DDX39A (DExD-box helicase 39A) in Canis lupus [E2QY95]

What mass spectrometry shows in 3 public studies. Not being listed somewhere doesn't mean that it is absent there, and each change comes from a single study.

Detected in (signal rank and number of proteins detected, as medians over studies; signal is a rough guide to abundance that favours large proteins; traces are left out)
endothelial colony-forming cells  no. 400 of 7200 (1 study)
MDCK cells (Canis lupus familiaris with Influenza A virus)  no. 190 of 1300 (1 study)
SI-6 cells (Canis lupus familiaris with Influenza A virus)  no. 200 of 1300 (1 study)

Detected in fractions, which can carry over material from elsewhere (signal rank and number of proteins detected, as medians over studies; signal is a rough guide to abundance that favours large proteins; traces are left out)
jejunum, mucus  no. 760 of 3500 (1 study)
duodenum, mucus  no. 780 of 3300 (1 study)
distal colon, mucus  no. 920 of 3600 (1 study)
proximal colon, mucus  no. 880 of 3200 (1 study)
ileum, mucus  no. 920 of 3100 (1 study)